Title: Lipid species in fasting human blood plasma [1-326 of 652]

Blood plasma was collected after an overnight fast at a baseline visit from adult volunteers, men and women, who were enrolled in a study of how individual blood glucose responses to carbohydrate meals vary. Lipids were extracted and quantified by a targeted mass spectrometry panel that measures species within each lipid class against deuterated internal standards. The volunteers received no treatment before sampling.

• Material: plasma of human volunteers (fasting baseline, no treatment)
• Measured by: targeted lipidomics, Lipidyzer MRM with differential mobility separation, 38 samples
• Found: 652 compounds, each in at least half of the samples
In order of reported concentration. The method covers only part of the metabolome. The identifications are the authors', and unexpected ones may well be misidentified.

1. CE 18:2
2. CE 18:1
3. PC 16:0/18:2
4. CE 16:0
5. TG 18:1_34:1
6. FA 16:0
7. CE 20:4
8. PC 16:0/18:1
9. FA 18:0
10. PC 18:0/18:2
11. PC 16:0/20:4
12. FA 18:1
13. TG 18:1_34:2
14. SM 18:1;O2/20:0
15. TG 16:0_36:3
16. TG 16:0_36:2
17. FA 14:0
18. TG 18:2_34:1
19. SM 18:1;O2/22:0
20. TG 18:1_36:2
21. SM 18:1;O2/16:0
22. LPC 16:0
23. TG 18:1_36:3
24. PC 18:0/20:4
25. PC 16:0/18:0
26. TG 18:2_34:2
27. PC 16:0/16:0
28. FA 18:2
29. PC 16:0/22:6
30. PC 18:1/18:2
31. CE 16:1
32. PC 16:0/20:3
33. LPC 18:2
34. CE 18:3
35. TG 16:0_36:4
36. SM 18:1;O2/22:1
37. TG 18:2_36:2
38. SM 18:1;O2/24:1
39. TG 16:0_34:1
40. TG 16:0_34:2
41. CE 18:0
42. TG 18:1_32:1
43. CE 20:5
44. TG 18:2_36:3
45. PC 18:0/18:1
46. LPC 18:1
47. SM 18:1;O2/24:0
48. TG 18:1_36:4
49. CE 20:3
50. TG 18:1_32:0
51. LPC 18:0
52. TG 18:1_36:1
53. TG 18:1_34:0
54. TG 18:1_34:3
55. CE 14:0
56. CE 22:6
57. PC 18:0/20:3
58. PC 18:1/20:4
59. PC 16:0/22:5
60. SM 18:1;O2/18:0
61. PC 16:0/20:5
62. TG 16:0_36:1
63. TG 16:1_36:2
64. TG 18:2_32:1
65. PE 18:0/18:2
66. PC 18:0/22:6
67. TG 16:1_36:3
68. TG 16:1_34:1
69. PC 18:1/18:1
70. PE P-18:0/20:4
71. FA 22:2
72. PE 18:0/20:4
73. TG 18:2_32:0
74. TG 18:0_36:3
75. TG 18:2_34:0
76. TG 18:2_36:1
77. PC 18:2/18:2
78. TG 18:0_36:2
79. TG 18:3_34:1
80. FA 16:1
81. TG 18:0_34:1
82. TG 18:2_36:4
83. TG 18:1_32:2
84. SM 18:1;O2/14:0
85. TG 16:0_34:3
86. FA 22:1
87. TG 18:2_34:3
88. TG 16:1_34:2
89. FA 17:0
90. PE P-16:0/20:4
91. FA 22:5
92. TG 14:0_36:2
93. TG 14:0_36:3
94. PC 18:0/20:5
95. TG 18:0_34:2
96. PE P-18:1/20:4
97. PC 18:2/16:1
98. LPC 20:4
99. PE 18:0/18:1
100. TG 16:0_32:1
101. DG 18:1_18:2
102. PC 16:0/16:1
103. CE 15:0
104. TG 18:3_36:2
105. TG 18:3_34:2
106. SM 18:1;O2/18:1
107. TG 22:6_34:1
108. FA 18:3
109. TG 20:4_34:1
110. PC 18:1/16:1
111. FA 24:1
112. CE 17:0
113. PC 18:2/20:4
114. PC 16:0/18:3
115. FA 12:0
116. TG 20:4_36:2
117. TG 18:1_36:5
118. FA 22:0
119. PC 18:1/20:3
120. TG 18:1_30:0
121. TG 18:0_36:4
122. FA 20:3
123. TG 16:0_36:5
124. TG 16:1_36:4
125. TG 18:3_36:3
126. SM 18:1;O2/20:1
127. TG 18:1_33:1
128. PC 16:0/20:2
129. FA 15:0
130. TG 18:1_35:1
131. PC 18:0/22:5
132. FA 20:0
133. TG 14:0_34:1
134. TG 16:0_34:0
135. FA 20:4
136. TG 22:6_34:2
137. TG 20:4_34:2
138. PC 16:0/22:4
139. TG 18:1_38:5
140. PE P-18:0/18:2
141. TG 16:0_32:2
142. PC 14:0/18:2
143. TG 18:1_30:1
144. PC 17:0/18:2
145. TG 18:2_32:2
146. TG 14:0_34:2
147. TG 20:4_36:1
148. DG 18:1_18:1
149. PC 14:0/18:1
150. TG 18:1_38:4
151. TG 22:5_34:1
152. TG 20:4_36:3
153. PC 20:0/18:2
154. DG 16:0_18:2
155. PE 16:0/20:4
156. LPC 20:3
157. TG 16:0_38:4
158. TG 20:3_34:1
159. TG 16:0_32:0
160. FA 24:0
161. TG 16:0_38:5
162. FA 22:6
163. FA 20:1
164. PC 18:0/18:0
165. TG 18:2_30:0
166. SM 18:1;O2/26:0
167. PC 14:0/20:4
168. LPC 16:1
169. TG 18:1_38:6
170. Cer 18:1;O2/24:0
171. TG 16:1_36:1
172. TG 18:2_33:1
173. DG 16:0_18:1
174. PE P-16:0/18:2
175. TG 17:0_36:3
176. TG 17:0_36:2
177. TG 22:6_36:2
178. TG 16:0_38:3
179. CE 22:5
180. TG 18:2_35:1
181. FA 14:1
182. TG 18:2_36:5
183. TG 14:0_36:4
184. TG 16:0_40:7
185. TG 18:1_36:0
186. TG 16:1_32:1
187. TG 18:0_36:1
188. TG 16:0_35:2
189. TG 18:2_35:2
190. TG 22:5_34:2
191. TG 18:1_34:4
192. TG 16:0_40:6
193. DG 14:0_14:0
194. PE P-18:1/18:2
195. PE O-18:0/20:4
196. PC 17:0/18:1
197. TG 18:1_38:3
198. PC 16:0/14:0
199. TG 18:2_38:5
200. TG 20:3_34:2
201. TG 22:6_36:3
202. TG 18:3_36:4
203. TG 18:0_32:1
204. PE 16:0/18:2
205. TG 20:5_34:1
206. PC 18:0/18:3
207. TG 16:0_38:6
208. TG 15:0_36:3
209. TG 15:0_36:2
210. TG 18:2_30:1
211. LPC 17:0
212. PE 18:1/20:4
213. TG 20:3_36:2
214. TG 20:2_34:1
215. TG 18:1_38:2
216. TG 16:1_34:0
217. PC 18:2/20:3
218. TG 16:0_38:2
219. TG 18:2_38:4
220. TG 18:3_36:1
221. TG 18:0_34:3
222. TG 16:1_34:3
223. TG 20:1_34:1
224. TG 18:1_33:0
225. Hex2Cer 16:0
226. FA 20:2
227. PC 18:0/20:2
228. TG 18:0_32:0
229. PE 18:1/18:2
230. TG 18:0_34:0
231. TG 18:0_38:5
232. PC 16:0/20:1
233. TG 18:3_32:0
234. PE O-16:0/20:4
235. TG 18:3_32:1
236. TG 18:2_36:0
237. PC 20:0/18:1
238. TG 18:3_34:0
239. TG 14:0_36:1
240. TG 16:0_33:1
241. TG 18:2_38:6
242. TG 20:5_36:2
243. PC 17:0/20:4
244. TG 20:4_36:4
245. CE 20:2
246. TG 16:0_35:1
247. LPE 18:2
248. TG 20:5_34:2
249. TG 17:0_34:1
250. FA 22:4
251. TG 20:3_36:3
252. TG 18:1_31:0
253. PC 15:0/18:2
254. TG 16:1_32:0
255. TG 18:3_34:3
256. PE P-18:0/18:1
257. TG 20:2_34:2
258. FA 20:5
259. TG 18:2_33:2
260. CE 18:4
261. TG 17:0_34:2
262. LPE 18:0
263. TG 16:0_30:1
264. TG 20:1_34:2
265. TG 18:1_40:7
266. TG 22:6_32:1
267. TG 22:5_36:2
268. TG 18:1_30:2
269. TG 16:0_36:0
270. TG 20:4_34:0
271. TG 20:5_36:3
272. Cer 18:1;O2/24:1
273. LPE 18:1
274. TG 18:1_32:3
275. TG 18:2_34:4
276. TG 20:4_32:0
277. TG 18:1_28:0
278. HexCer with a 24:0 acyl chain
279. TG 18:2_38:3
280. TG 12:0_36:2
281. TG 20:1_36:2
282. TG 17:0_36:4
283. TG 20:4_32:1
284. PE P-16:0/18:1
285. PE 16:0/18:1
286. TG 16:0_40:8
287. TG 22:4_34:1
288. TG 14:0_32:1
289. TG 22:6_32:0
290. TG 14:0_34:3
291. TG 18:0_36:5
292. TG 15:0_34:1
293. PE P-18:1/18:1
294. TG 16:0_39:1
295. TG 18:2_33:0
296. TG 16:1_32:2
297. LPE 16:0
298. TG 16:0_34:4
299. LPC 18:3
300. TG 18:1_40:6
301. TG 18:0_38:6
302. TG 22:6_34:0
303. TG 16:0_30:0
304. TG 22:6_36:4
305. SM 18:1;O2/26:1
306. TG 16:0_40:5
307. TG 16:1_36:5
308. LPC 15:0
309. TG 12:0_36:3
310. FA 18:4
311. TG 14:1_34:1
312. DG 16:1_18:1
313. TG 22:6_36:1
314. TG 18:2_38:2
315. TG 20:1_36:3
316. Cer 18:1;O2/22:0
317. TG 20:2_36:2
318. TG 16:0_33:2
319. TG 20:4_34:3
320. TG 22:5_36:3
321. TG 15:0_34:2
322. DG 18:0_18:2
323. TG 18:0_32:2
324. TG 22:6_34:3
325. CE 14:1
326. TG 18:0_38:4

Cholesteryl linoleate (CE 18:2) leads the list, well ahead of cholesteryl oleate (CE 18:1) and PC 16:0/18:2, with cholesteryl palmitate (CE 16:0) next. This fits the composition of circulating lipoproteins, whose cores carry cholesteryl esters and whose surfaces are rich in phosphatidylcholine. Triglycerides are named by one fatty acid plus the summed composition of the other two, so a single triglyceride molecule can contribute to more than one entry.